## Vitamin K epoxide reductase complex subunit 1 (Vkorc1) in Rattus norvegicus [Q6TEK4]

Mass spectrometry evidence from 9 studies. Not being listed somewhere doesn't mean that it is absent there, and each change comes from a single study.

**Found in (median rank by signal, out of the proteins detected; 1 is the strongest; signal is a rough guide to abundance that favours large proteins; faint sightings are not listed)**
  bone marrow mesenchymal stromal cells	no. 780 of 7300 (1 study)
  primary hepatocytes	no. 600 of 2200 (1 study)
  liver	no. 1300 of 3900 (4 studies, 570 to 2000)
  spinal cord	no. 2400 of 4600 (2 studies, 770 to 4100)

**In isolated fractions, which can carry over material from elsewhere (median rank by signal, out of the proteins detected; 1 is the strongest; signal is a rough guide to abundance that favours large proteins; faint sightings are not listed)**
  liver, microsomes	no. 360 of 5400 (1 study)